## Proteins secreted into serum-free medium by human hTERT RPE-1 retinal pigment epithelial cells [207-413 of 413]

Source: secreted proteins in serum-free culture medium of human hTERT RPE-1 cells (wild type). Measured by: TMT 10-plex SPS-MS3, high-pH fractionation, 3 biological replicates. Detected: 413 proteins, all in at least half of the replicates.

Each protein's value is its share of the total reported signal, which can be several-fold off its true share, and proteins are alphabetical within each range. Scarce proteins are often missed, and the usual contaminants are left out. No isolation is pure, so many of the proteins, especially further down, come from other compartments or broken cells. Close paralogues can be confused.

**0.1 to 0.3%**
- FST Follistatin: annotated in: secreted and nucleus

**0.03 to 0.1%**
- A0A0U1RRH7 Histone H2A
- A0A140VJT8 Ribonuclease inhibitor
- A0A140VJY7 Thioredoxin domain-containing protein 17
- A0A384MQW4 Epididymis secretory sperm binding protein
- A0A384NL58 Heterogeneous nuclear ribonucleoproteins A2/B1
- A0A384P5G6 75 kDa glucose-regulated protein
- A8K088 RNA helicase
- A8K2Q6 Peptidyl-prolyl cis-trans isomerase
- A8K2T7 Receptor protein-tyrosine kinase
- A8K3I0 cDNA FLJ78437, highly similar to Homo sapiens cartilage oligomeric matrix protein (COMP), mRNA
- A8K690 cDNA FLJ76863, highly similar to Homo sapiens stress-induced-phosphoprotein 1 (Hsp70/Hsp90-organizing protein) (STIP1), mRNA
- ADAMTS12 A disintegrin and metalloproteinase with thrombospondin motifs 12
- ADIM Adiponectin M
- AHNAK Neuroblast differentiation-associated protein AHNAK
- AKR1A1 Aldo-keto reductase family 1 member A1
- B2R5M8 Isocitrate dehydrogenase
- B2R6U9 Delta-like protein
- B2R7D2 2,3-bisphosphoglycerate 3-phosphatase
- B2R8E9 cDNA, FLJ93865, highly similar to Homo sapiens glucosaminyl (N-acetyl) transferase 1, core 2 (beta-1,6-N-acetylglucosaminyltransferase) (GCNT1), mRNA
- B2RBF5 cDNA, FLJ95483, highly similar to Homo sapiens chitobiase, di-N-acetyl- (CTBS), mRNA
- B2RDG0 Proteasome subunit alpha type
- B3GNT9 UDP-GlcNAc:betaGal beta-1,3-N-acetylglucosaminyltransferase 9
- B3KXM2 Serine/threonine-protein phosphatase
- B4DHQ3 Phosphoserine aminotransferase
- B4DIV8 Tripeptidyl aminopeptidase
- B4DN31 Chitinase domain-containing protein 1
- B4DNQ5 Interleukin-6
- B4DPD5 Ubiquitin thioesterase
- B4DUP2 UTP--glucose-1-phosphate uridylyltransferase
- B4DWA6 F-actin-capping protein subunit beta
- B4E320 cDNA FLJ50065, highly similar to MAM domain-containing protein 2
- B7Z6S9 Glucosylceramidase
- BASP1 Brain acid soluble protein 1
- BTD Biotinidase
- C0LQF2 Deoxyribonuclease II
- CAST Calpain inhibitor
- CBR1 Carbonyl reductase [NADPH] 1
- CCT8 T-complex protein 1 subunit theta
- CD109 CD109 antigen
- CD59 CD59 glycoprotein
- CLIC4 Chloride intracellular channel protein
- CP CP protein
- CS Citrate synthase
- CSPG2 Chondroitin sulfate proteoglycan 2 (Versican), isoform CRA_c
- CSPG4 Chondroitin sulfate proteoglycan 4
- CSTB CSTB protein
- DBI Diazepam binding inhibitor, splice form 1D(2)
- DCBLD2 Discoidin, CUB and LCCL domain-containing protein 2
- DPP3 Dipeptidyl peptidase 3
- DUT Deoxyuridine 5'-triphosphate nucleotidohydrolase, mitochondrial
- EEF1B2 Elongation factor 1-beta
- EIF5A Eukaryotic translation initiation factor 5A-1
- EPHA5 Receptor protein-tyrosine kinase
- ERH Enhancer of rudimentary homolog
- F5H423 ADP-ribosylation factor 3
- FABP5 Fatty acid-binding protein 5
- FSCN1 Fascin
- FUCA1 Tissue alpha-L-fucosidase
- GDI1 Rab GDP dissociation inhibitor
- GLO1 Lactoylglutathione lyase
- GOT1 Aspartate aminotransferase, cytoplasmic
- GOT2 Aspartate aminotransferase
- GRN Progranulin
- H3-3B Histone H3.3
- hCG_1991735 HCG1991735, isoform CRA_a
- HEL-S-275 Proteasome endopeptidase complex
- HEL-S-43 Protein S100
- HEL-S-47e Epididymis secretory sperm binding protein Li 47e
- HMGA1 High mobility group protein HMG-I/HMG-Y
- HMGB1 High-mobility group box 1, isoform CRA_a
- HSPB1 Heat shock protein beta-1
- HYOU1 Hypoxia up-regulated protein 1
- I6TRR8 SND1-BRAF fusion
- IGF2R Cation-independent mannose-6-phosphate receptor
- IL8 Multifunctional fusion protein
- ILK Integrin-linked protein kinase
- IPO5 Importin-5
- LASP1 LIM and SH3 domain protein 1
- LDLR Low-density lipoprotein receptor
- LOX Lysyl oxidase homolog
- LOXL1 Lysyl oxidase homolog 1
- LRP1 Prolow-density lipoprotein receptor-related protein 1
- LTBP2 Latent-transforming growth factor beta-binding protein 2
- LTBP3 Latent-transforming growth factor beta-binding protein 3
- MAN1A1 Mannosyl-oligosaccharide 1,2-alpha-mannosidase IA
- MAPRE1 Microtubule-associated protein RP/EB family member 1
- MARCKS Myristoylated alanine-rich C-kinase substrate
- MEGF6 Multiple epidermal growth factor-like domains protein 6
- MFGE8 Lactadherin
- MT2A Metallothionein-2
- NAGLU Alpha-N-acetylglucosaminidase
- NECTIN2 Nectin-2
- NEDD8-MDP1 Ubiquitin-like protein NEDD8
- NRP2 Neuropilin-2
- NUTF2 Nuclear transport factor 2, isoform CRA_a
- P3H1 Prolyl 3-hydroxylase 1
- PA2G4 PA2G4 protein
- PDLIM5 PDZ and LIM domain 5, isoform CRA_c
- PEA15 Astrocytic phosphoprotein PEA-15
- PLA2G15 Lysosomal phospholipase A and acyltransferase
- PLEC Plectin
- PRCP Lysosomal Pro-X carboxypeptidase
- PRDX3 Thioredoxin-dependent peroxide reductase, mitochondrial
- PROCR Endothelial protein C receptor
- PSMB2 Proteasome subunit beta type-2
- PSMB3 Proteasome subunit beta
- PTBP1 Polypyrimidine tract-binding protein 1
- PTPNS1 Protein tyrosine phosphatase, non-receptor type substrate 1, isoform CRA_a
- PTPRK Protein-tyrosine-phosphatase
- PVR Poliovirus receptor
- Q59EA2 Coronin
- Q59EF6 Calcium-activated neutral proteinase 2
- Q6ZUY8 Lipase
- Q8N7G1 Purine nucleoside phosphorylase
- RACK1 Receptor of-activated protein C kinase 1
- RAD23B UV excision repair protein RAD23 homolog B
- RARRES1 Retinoic acid receptor responder protein 1
- RDX Radixin
- RGMB RGM domain family member B
- RPL10A Large ribosomal subunit protein uL1
- RSU1 RSU1 protein
- S100A6 Protein S100-A6
- SCG2 Secretogranin-2
- SDC4-ROS1_S4 Tyrosine-protein kinase receptor
- SEMA5A Semaphorin-5A
- SLC38A10 Solute carrier family 38 member 10
- SPTAN1 Spectrin alpha chain, non-erythrocytic 1
- SRPX Sushi repeat-containing protein SRPX
- SSC5D Soluble scavenger receptor cysteine-rich domain-containing protein SSC5D
- TARS1 Threonine--tRNA ligase 1, cytoplasmic
- TBCA Tubulin-specific chaperone A
- TGM2 Protein-glutamine gamma-glutamyltransferase 2
- TNFRSF12A Tumor necrosis factor receptor superfamily member 12A
- TNFRSF1A Tumor necrosis factor receptor superfamily member 1A
- TPT1 Translationally-controlled tumor protein
- TUBB4A Tubulin beta-4A chain
- TXNDC5 Thioredoxin domain-containing protein 5
- UBE2D3 Ubiquitin-conjugating enzyme E2 D3
- UBE2L3 Ubiquitin-conjugating enzyme E2L 3, isoform CRA_a
- UTRN Utrophin
- YBX1 Y-box-binding protein 1
- YWHAH Tyrosine 3-monooxygenase/tryptophan 5-monooxygenase activation protein, eta polypeptide, isoform CRA_b

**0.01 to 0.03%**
- A0A140VJZ1 Ubiquitin carboxyl-terminal hydrolase
- A0A140VK27 Leukotriene A(4) hydrolase
- A0A140VK46 Proteasome subunit beta
- A8K168 Malic enzyme
- ADSS Adenylosuccinate synthetase isozyme 2
- AK2 Adenylate kinase 2, mitochondrial
- ANXA1 Annexin A1
- AP2B1 AP complex subunit beta
- APOA1BP NAD(P)H-hydrate epimerase
- ARPC2 Actin-related protein 2/3 complex subunit 2
- ATIII-R2 Antithrombin-III
- B2RE43 cDNA, FLJ96916, highly similar to Homo sapiens netrin 4 (NTN4), mRNA
- B3KT93 Polyadenylate-binding protein
- B4E1Z4 C3/C5 convertase
- B4E284 cDNA FLJ51188, highly similar to N-acetylglucosamine-6-sulfatase (EC3.1.6.14)
- BCAP31 B-cell receptor-associated protein 31
- C7orf24 Gamma-glutamylcyclotransferase
- CD81 Tetraspanin
- CFL2 Cofilin 2 (Muscle), isoform CRA_a
- CNDP2 Cytosolic non-specific dipeptidase
- CNN2 Calponin
- COL5A2 Collagen alpha-2(V) chain
- COL6A1 Collagen alpha-1(VI) chain
- CTSH Pro-cathepsin H
- DHFR Dihydrofolate reductase
- DKFZp686K06110 PG-M
- DLD Dihydrolipoyl dehydrogenase
- EDIL3 EGF-like repeat and discoidin I-like domain-containing protein 3
- EIF6 Eukaryotic translation initiation factor 6
- ESD S-formylglutathione hydrolase
- FH Fumarate hydratase, mitochondrial
- H0Y858 Toll-like receptor 9
- HARS1 Histidine--tRNA ligase, cytoplasmic
- HEL-S-304 6-phosphogluconolactonase
- HLA-A HLA class I histocompatibility antigen, A alpha chain
- HSPB11 Intraflagellar transport protein 25 homolog
- LAMA5 Laminin subunit alpha-5
- MUC16 Mucin-16 long isoform
- MYDGF Myeloid-derived growth factor
- PCDHGA11 Protocadherin gamma-A11
- PHPT1 14 kDa phosphohistidine phosphatase
- PKM2 Pyruvate kinase
- PRDX6 Peroxiredoxin-6
- PSMB1 Proteasome subunit beta type-1
- PSME2 Proteasome activator complex subunit 2
- PTPA Serine/threonine-protein phosphatase 2A activator
- Q59EN6 Sphingomyelin phosphodiesterase
- Q59ET0 1,4-alpha-glucan branching enzyme
- Q5U000 Cathepsin X
- RARS1 Arginine--tRNA ligase, cytoplasmic
- RPL35 60S ribosomal protein L35
- RPS28 40S ribosomal protein S28
- S100A16 Protein S100-A16
- SERBP1 SERPINE1 mRNA binding protein 1, isoform CRA_d
- SMS Spermine synthase
- TPM3 Tropomyosin 3 isoform 2
- TUBAL3 Tubulin alpha chain-like 3
- UBE2I SUMO-conjugating enzyme UBC9
- ULBP2 UL16-binding protein 2
- WARS Tryptophan--tRNA ligase, cytoplasmic
- XPNPEP1 Xaa-Pro aminopeptidase 1

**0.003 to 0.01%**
- B3KV46 cDNA FLJ16119 fis, clone ASTRO2018540, highly similar to Dihydrofolate reductase-like protein 1
- DDAH1 N(G),N(G)-dimethylarginine dimethylaminohydrolase 1
- HPRT1 Hypoxanthine phosphoribosyltransferase